# PC 22:5_18:1

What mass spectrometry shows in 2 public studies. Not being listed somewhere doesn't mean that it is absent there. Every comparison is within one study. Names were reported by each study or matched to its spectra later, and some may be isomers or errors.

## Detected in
  U2OS cells (Homo sapiens): 1 study
  blood plasma (Mus musculus): 1 study

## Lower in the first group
  dimerizer (24 h) vs untreated, in human U2OS osteosarcoma cells expressing Dmr-PERK: 1.6x (n=3)